**TRIP4, Activating signal cointegrator 1, Homo sapiens [Q15650] (entries 1 to 241 of 483)**

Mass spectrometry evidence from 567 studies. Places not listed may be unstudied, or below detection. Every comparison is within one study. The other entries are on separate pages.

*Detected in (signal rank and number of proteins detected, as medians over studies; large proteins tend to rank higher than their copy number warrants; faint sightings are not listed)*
* urothelial cells  #1100 of 7500 (1 study)
* urothelial cells (Homo sapiens with BK polyomavirus)  #1100 of 7500 (1 study)
* right atrium  #1100 of 5300 (1 study)
* fibroblasts (Homo sapiens with Murine respirovirus)  #1400 of 7300 (1 study)
* bone marrow mesenchymal stem cells  #1400 of 7100 (1 study)
* foreskin fibroblasts  #1500 of 7200 (1 study)
* giant cell tumor of bone cells  #1500 of 7000 (1 study)
* renal proximal tubular epithelial cells  #1600 of 7500 (1 study)
* renal proximal tubular epithelial cells (Homo sapiens with BK polyomavirus)  #1600 of 7500 (1 study)
* JJN-3 cells  #1700 of 8400 (1 study)
* HEK293T cells (Homo sapiens with Severe acute respiratory syndrome coronavirus 2)  #1400 of 5200 (1 study)
* VL-17A cells  #1500 of 6100 (1 study)
* luminal progenitor cells  #1500 of 5800 (1 study)
* cultured breast cell line  #1700 of 6900 (1 study)
* NCI-H1568 cells  #1700 of 7200 (1 study)
* osteoblasts  #1700 of 7100 (1 study)
* MRC-5 cells (Homo sapiens with Simian adenovirus Y25 with Severe acute respiratory syndrome coronavirus 2)  #1700 of 5900 (1 study)
* bronchial epithelial cells (Homo sapiens with Severe acute respiratory syndrome coronavirus 2)  #1600 of 5400 (1 study)
* RC-K8 cells  #2000 of 7800 (1 study)
* osteosarcoma cells  #1900 of 7100 (1 study)
* MRC-5 cells  #1700 of 5900 (1 study)
* bronchial epithelial cells  #1600 of 5500 (1 study)
* OCI-Ly1 cells  #2000 of 7900 (1 study)
* blood platelets  #1500 of 4100 (1 study)
* 1321N1 cells  #2400 of 11000 (1 study)
* bronchial epithelial cells (Homo sapiens with Severe acute respiratory syndrome-related coronavirus)  #1700 of 5400 (1 study)
* SK-BR-3 cells  #1800 of 5700 (2 studies, 390 to 3200)
* left atrium  #1700 of 5300 (1 study)
* NCI-H929 cells  #2200 of 8500 (1 study)
* mesenchymal stem cells  #2000 of 6900 (2 studies, 1800 to 2200)
* mesangial cells  #2000 of 6800 (1 study)
* TIG-3 cells  #2000 of 6700 (1 study)
* kidney tubular epithelial cells  #2300 of 9200 (1 study)
* hTERT RPE-1 cells  #2000 of 7100 (3 studies, 1200 to 4400)
* KBM-7 cells  #2100 of 7500 (1 study)
* lentoid bodies  #2300 of 8700 (1 study)
* SNU-C5 cells (Homo sapiens with Escherichia coli)  #2400 of 9100 (1 study)
* mammary xenograft tumor (Homo sapiens with Mus musculus)  #2300 of 8100 (1 study)
* HFFF-TERT fibroblasts (Homo sapiens with Human betaherpesvirus 5)  #2100 of 7000 (2 studies, 1700 to 2500)
* HFFF2 cells  #2100 of 6700 (1 study)
* Merkel cell carcinoma xenograft tumor (Homo sapiens with Mus musculus)  #2600 of 11000 (1 study)
* SK-MEL-28 cells  #2600 of 11000 (1 study)
* BT-20 cells  #2300 of 8100 (1 study)
* A549 cells (Homo sapiens with Simian adenovirus Y25 with Severe acute respiratory syndrome coronavirus 2)  #2100 of 6400 (1 study)
* NALM-6 cells  #2300 of 8100 (1 study)
* neural stem cells  #2400 of 8400 (2 studies, 1500 to 3300)
* SNU-C5 cells  #2400 of 8000 (1 study)
* embryoid bodies  #2300 of 7200 (1 study)
* aortic smooth muscle cells  #1900 of 5300 (1 study)
* D283 Med cells  #2600 of 9600 (1 study)
* HFFF-TERT fibroblasts  #2200 of 6900 (2 studies, 1600 to 2900)
* BT40 cells  #1800 of 4600 (1 study)
* A549-hACE2 cells (Homo sapiens with Severe acute respiratory syndrome coronavirus 2)  #2200 of 6700 (1 study)
* hESC-derived organoids  #2300 of 7200 (1 study)
* fibroblasts  #2300 of 7000 (4 studies, 1400 to 2900)
* A549-hACE2 cells  #2300 of 6700 (1 study)
* HFFF-TERT fibroblasts (Homo sapiens with Vaccinia virus)  #2300 of 6900 (2 studies, 1700 to 2900)
* A-498 cells  #2400 of 7400 (1 study)
* THP-1 macrophages (Homo sapiens with Vaccinia virus)  #2400 of 7200 (1 study)
* 1BR3-hTERT cells  #2400 of 7400 (1 study)
* iPSC-derived myoblasts  #2100 of 5700 (1 study)
* Flp-In T-REx 293 cells  #2600 of 8300 (1 study)
* OCI cells  #1500 of 2900 (1 study)
* LS180 cells  #3000 of 11000 (1 study)
* KM12 cells  #2400 of 6700 (1 study)
* N/TERT-1 keratinocytes  #2400 of 6900 (1 study)
* KM12L4a cells  #2200 of 5600 (1 study)
* placenta barrier model  #2500 of 7000 (1 study)
* Hep3B2.1-7 cells  #2400 of 6600 (1 study)
* HFFF2 cells (Homo sapiens with Human betaherpesvirus 5)  #2400 of 6800 (1 study)
* dermal microvascular endothelial cells  #2400 of 6700 (2 studies, 1600 to 3200)
* dermal fibroblasts  #2300 of 5900 (5 studies, 1900 to 3900)
* fibroblasts (Homo sapiens with human cytomegalovirus)  #2400 of 6600 (1 study)
* SNU-423 cells  #2400 of 6600 (1 study)
* fibroblasts (Homo sapiens with Human betaherpesvirus 5)  #2500 of 6900 (1 study)
* TEX cells  #2500 of 6800 (1 study)
* HUVEC  #2600 of 7500 (4 studies, 1700 to 3600)
* colorectal cancer organoids  #2400 of 6200 (3 studies, 1600 to 2600)
* MDA-MB-468 cells  #2400 of 6200 (4 studies, 2300 to 2900)
* WM239A cells  #2500 of 7200 (1 study)
* Huh7 cells (Homo sapiens with SARS coronavirus)  #2400 of 6500 (1 study)
* umbilical vein endothelial cells  #2400 of 5900 (2 studies, 1100 to 3600)
* K029A cells  #2500 of 6600 (1 study)
* SK-MEL-239 cells  #2100 of 4700 (1 study)
* LPS141 cells  #2800 of 8200 (1 study)
* HFFF-TERT fibroblasts (Homo sapiens with human cytomegalovirus)  #2300 of 5800 (1 study)
* HUVEC-CS cells  #2400 of 5900 (1 study)
* skin fibroblasts  #2100 of 4500 (6 studies, 1600 to 2700)
* meibomian gland carcinoma cells  #1900 of 3800 (1 study)
* MCF7 and T47D cells  #2700 of 7400 (1 study)
* Jurkat cells  #2700 of 7500 (7 studies, 1800 to 4700)
* blood outgrowth endothelial cells  #2900 of 8300 (1 study)
* cholangiocytes  #2700 of 7500 (1 study)
* HLE-B3 cells  #2200 of 4600 (1 study)
* germinal vesicle oocytes  #2500 of 6000 (1 study)
* HCCLM3 cells  #2500 of 5800 (1 study)
* HL-60 cells  #2400 of 5700 (3 studies, 2200 to 3800)
* H1299 cells  #2800 of 7300 (3 studies, 2400 to 3500)
* HaCaT cells  #3000 of 8400 (3 studies, 2700 to 3100)
* CD34+ hematopoietic stem/progenitor cells  #2700 of 7000 (1 study)
* 2-cell embryo  #2500 of 6100 (1 study)
* pancreatic β-like cell spheroids  #1600 of 2400 (1 study)
* bladder cancer cell lines  #2300 of 4900 (1 study)
* cultured adipocytes  #2500 of 6000 (1 study)
* blastocyst  #2500 of 5800 (1 study)
* SET-2 cells  #2500 of 5900 (1 study)
* coronary artery endothelial cells  #2300 of 4800 (2 studies, 1800 to 2700)
* BLM cells  #2900 of 7700 (1 study)
* Caco-2 cells  #2800 of 7100 (2 studies, 1600 to 4000)
* MM6 cells  #2600 of 5900 (1 study)
* LNCaP AI cells  #2700 of 6700 (1 study)
* bone marrow plasma cells  #2600 of 5900 (1 study)
* embryonic stem cells  #3000 of 8100 (4 studies, 2600 to 4400)
* UT-7 cells  #2600 of 5900 (1 study)
* CD4+CCR6+ T cells  #2400 of 5000 (1 study)
* kidney endothelial cells  #3100 of 8500 (1 study)
* NCI-H1975 cells  #3000 of 7900 (1 study)
* T24 cells  #3000 of 7700 (2 studies, 2900 to 3000)
* U251 cells  #2700 of 6600 (2 studies, 2700 to 2800)
* PeTa cells  #2000 of 3700 (1 study)
* A2780 cells  #2900 of 7300 (3 studies, 2700 to 4400)
* A549-ACE2 cells (Homo sapiens with Severe acute respiratory syndrome coronavirus 2)  #2600 of 6000 (2 studies, 2600 to 2700)
* cardiac endothelial cells  #3100 of 8400 (1 study)
* MD55A3 cells  #3000 of 7700 (1 study)
* liver sinusoidal endothelial cells  #2800 of 6800 (1 study)
* cancer-associated fibroblasts  #2800 of 6700 (2 studies, 2300 to 3300)
* iPSC-derived midbrain progenitor cells  #2800 of 6700 (1 study)
* RKO cells  #2800 of 6500 (6 studies, 2400 to 3400)
* stem cell-derived islets  #2400 of 4700 (1 study)
* iPSC-derived neuronal cells  #3000 of 7600 (1 study)
* liver endothelial cells  #3200 of 8400 (1 study)
* lung endothelial cells  #3200 of 8500 (1 study)
* PANC-1 cells  #3000 of 7200 (4 studies, 2300 to 4200)
* brain endothelial cells  #3200 of 8500 (1 study)
* EA.hy926 cells  #3100 of 7900 (2 studies, 2800 to 3400)
* glioblastoma cells  #3300 of 8700 (2 studies)
* aortic endothelial cells  #3300 of 8600 (1 study)
* HEL92.1.7 cells  #2700 of 5800 (1 study)
* prostate cancer cells  #2700 of 5800 (2 studies, 1200 to 4200)
* BeWo b30 cells  #2100 of 3400 (1 study)
* dermal lymphatic endothelial cells  #2400 of 4600 (1 study)
* SK-N-SH cells (Homo sapiens with Severe acute respiratory syndrome coronavirus 2)  #2400 of 4600 (1 study)
* prostate tumor orthograft (Homo sapiens with Mus musculus)  #2000 of 3100 (1 study)
* HFF-1 cells  #3000 of 7200 (2 studies, 2800 to 3200)
* HaCaT cells (Homo sapiens with Human alphaherpesvirus 1)  #2700 of 5800 (1 study)
* lung microvascular endothelial cells  #2400 of 4600 (1 study)
* MM.1S cells  #2900 of 6800 (5 studies, 1800 to 4000)
* HT-1080 cells  #3300 of 8500 (2 studies, 3100 to 3500)
* brain microvascular endothelial cells  #2900 of 6500 (2 studies, 2300 to 3500)
* A549-ACE2 cells  #2800 of 6000 (2 studies, 2700 to 2900)
* BJ-5ta cells  #2900 of 6400 (1 study)
* trophoblast stem cells  #2600 of 5200 (2 studies, 1500 to 3700)
* iPSC-derived astrocytes (Homo sapiens with JC polyomavirus)  #3100 of 7600 (1 study)
* HAP1 cells  #3100 of 7200 (8 studies, middle half 2400 to 3600)
* cancer cell lines  #3000 of 6900 (2 studies, 2900 to 3100)
* hepatic stellate cells  #2900 of 6400 (1 study)
* induced pluripotent stem cells  #3200 of 7800 (11 studies, middle half 2900 to 3700)
* RERF-LC-KJ cells  #2100 of 3300 (1 study)
* lymphoma cell lines  #3500 of 9100 (1 study)
* ARPE-19 cells  #3000 of 6600 (2 studies)
* DLD-1 cells  #3500 of 8900 (3 studies, 3200 to 4000)
* GP2d cells  #2900 of 6200 (1 study)
* bone marrow mesenchymal stromal cells  #2800 of 5800 (1 study)
* LX-2 cells  #3200 of 7300 (2 studies, 2400 to 3900)
* N/TERT keratinocytes  #2500 of 4700 (1 study)
* KG-1a cells  #2900 of 6000 (1 study)
* microglia  #3200 of 7200 (1 study)
* GAMG cells  #3200 of 7400 (1 study)
* Huh7 cells (Homo sapiens with MERS coronavirus)  #3100 of 6900 (1 study)
* A549-ACE2 cells (Homo sapiens with Severe acute respiratory syndrome-related coronavirus)  #2800 of 5700 (1 study)
* HT-29 cells  #3400 of 8300 (4 studies, 3000 to 4000)
* ES-2 cells  #2600 of 4800 (1 study)
* colon cancer cells  #2900 of 6100 (1 study)
* EOL-1 cells  #2900 of 5900 (1 study)
* HK-2 cells (Homo sapiens with Severe acute respiratory syndrome coronavirus 2)  #2500 of 4300 (1 study)
* iPSC-derived neural cells  #3400 of 8300 (1 study)
* SD-1 cells  #2900 of 5700 (1 study)
* iPSC-derived macrophages  #3200 of 7200 (2 studies, 2800 to 3600)
* SCC13 cells  #2500 of 4400 (1 study)
* SW1990 cells  #3200 of 7000 (1 study)
* PL-21 cells  #2900 of 5700 (1 study)
* dental pulp stem cells  #2500 of 4400 (1 study)
* exocrine pancreas  #2900 of 5800 (2 studies, 2400 to 3500)
* A549 cells (Homo sapiens with Influenza A virus)  #3200 of 7100 (4 studies, 3100 to 4100)
* ML-2 cells  #2900 of 5800 (1 study)
* urothelial tumoroids  #2400 of 3800 (1 study)
* T cells  #2800 of 5300 (2 studies, 2300 to 3300)
* OCI-AML5 cells  #3000 of 5900 (1 study)
* Huh7 cells (Homo sapiens with Severe acute respiratory syndrome coronavirus 2)  #3000 of 5900 (2 studies, 2100 to 3900)
* SH-SY5Y cells  #3400 of 7500 (11 studies, middle half 3000 to 4000)
* NCI-H2030 cells  #3100 of 6500 (2 studies, 3100 to 3200)
* endothelial cells  #2600 of 4300 (1 study)
* RS4;11 cells  #3000 of 5800 (1 study)
* Mono-Mac-6 cells  #3000 of 6000 (1 study)
* HEK293T cells  #3100 of 6300 (24 studies, middle half 2800 to 3600)
* OVCAR-3 cells  #3600 of 8700 (2 studies, 3300 to 4000)
* SKOV3-IP1 cells  #3100 of 6300 (1 study)
* 451Lu cells  #2500 of 4000 (1 study)
* SK-MEL-147 cells  #3500 of 8000 (1 study)
* VCaP cells  #3300 of 7100 (1 study)
* JHOC-5 cells  #3300 of 6900 (2 studies, 2900 to 3600)
* THP-1 cells  #3100 of 6000 (11 studies, middle half 2600 to 3300)
* K562 cells  #3300 of 7000 (16 studies, middle half 2800 to 3700)
* SU.86.86 cells  #3500 of 7900 (1 study)
* valve interstitial cells  #3500 of 7600 (1 study)
* A549 cells  #3300 of 6900 (19 studies, middle half 2800 to 3500)
* MOLM-13 cells  #3500 of 7600 (2 studies, 3000 to 4000)
* iPSC-derived neurons  #3500 of 7500 (4 studies, 2900 to 4400)
* ME-1 cells  #3000 of 5800 (1 study)
* nasal epithelium ALI culture  #2600 of 4300 (1 study)
* OPM-2 cells  #3600 of 8100 (1 study)
* A549 cells (Homo sapiens with Severe acute respiratory syndrome coronavirus 2)  #3100 of 6000 (2 studies, 2800 to 3400)
* limbal epithelial stem cells  #2600 of 4100 (1 study)
* MEG-01 cells  #3400 of 7300 (2 studies, 2200 to 4600)
* ovarian clear cell carcinoma cells  #3100 of 6100 (1 study)
* UM-UC-3 cells  #2900 of 5200 (1 study)
* nasal epithelium ALI culture (Homo sapiens with Severe acute respiratory syndrome coronavirus 2)  #2600 of 4300 (1 study)
* HEK293 cells  #3400 of 7200 (24 studies, middle half 2800 to 4300)
* IGROV1 cells  #2900 of 5200 (1 study)
* NIH:OVCAR-3 cells  #2800 of 4900 (1 study)
* U-87 MG cells  #3600 of 7900 (2 studies, 3400 to 3800)
* OCI-AML3 cells  #3200 of 6000 (1 study)
* keratinocytes  #2600 of 4200 (4 studies, 1900 to 2900)
* A375 cells  #3300 of 6500 (8 studies, middle half 3200 to 3700)
* SW480 cells  #3600 of 7900 (5 studies, 3100 to 5500)
* OCI-AML2 cells  #3200 of 6100 (1 study)
* induced hepatocytes  #3100 of 5900 (1 study)
* epidermis of skin equivalent  #2500 of 3700 (1 study)
* synovial fibroblasts  #3200 of 6000 (1 study)
* colorectal tumor  #3700 of 8000 (2 studies, 3000 to 4400)
* pleura  #3000 of 5500 (1 study)
* NB1 cells  #3700 of 8300 (2 studies, 3000 to 4500)
* AC16 cells (Homo sapiens with Severe acute respiratory syndrome coronavirus 2)  #2700 of 4400 (1 study)
* HCT116 cells  #3400 of 6700 (16 studies, middle half 2900 to 3700)
* EBC-1 cells  #3400 of 7100 (1 study)
* vertebra bone marrow  #3000 of 5400 (1 study)
* tumor pericytes  #3100 of 5600 (1 study)
* Caco-2 cells (Homo sapiens with Severe acute respiratory syndrome coronavirus 2)  #3300 of 6300 (2 studies, 2500 to 4000)
* SUM159PT cells  #3100 of 5600 (5 studies, 2300 to 3600)
* AGS cells  #3300 of 6400 (2 studies, 3200 to 3300)
* HepG2 cells  #3600 of 7700 (13 studies, middle half 3500 to 3800)